== Oryza sativa Os01g0101200 (Os01g0101200 protein) ==

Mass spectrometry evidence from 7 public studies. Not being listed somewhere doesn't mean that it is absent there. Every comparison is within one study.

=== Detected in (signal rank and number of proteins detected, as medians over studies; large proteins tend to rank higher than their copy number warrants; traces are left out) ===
* leaf; rank 1400 of 7500 (5 studies, 290 to 2900)
* shoot (Oryza sativa with Rhizoctonia solani); rank 1900 of 4300 (1 study)
* shoot; rank 1900 of 4300 (1 study)
* seedling; rank 2400 of 4200 (1 study)